Caenorhabditis elegans pes-23 – MFS domain-containing protein

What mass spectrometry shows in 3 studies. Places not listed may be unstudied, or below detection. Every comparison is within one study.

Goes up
whole adult C. elegans worms | day 5 vs day 1 of adulthood, wild type | 2.1x (n=4)
whole adult C. elegans worms | day 15 vs day 1 of adulthood, wild type | 4.8x (n=4)

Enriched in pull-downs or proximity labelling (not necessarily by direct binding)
streptavidin pull-downs from whole-worm lysates of Caenorhabditis elegans | SUTU-7::TurboID pull-down vs rab-3 promoter TurboID control pull-down | quantified only in SUTU-7 TurboID (n=3)
streptavidin pull-downs of biotinylated proteins from whole L4/young adult Caenorhabditis elegans MP3 strain | SUTU-7::TurboID pull-down vs SEC-61.B TurboID control | 13x (n=3)
streptavidin pull-downs of biotinylated proteins from whole L4/young adult Caenorhabditis elegans MP3 strain | SUTU-7::TurboID pull-down in maco-1 mutant vs SEC-61.B TurboID control | 18x (n=3)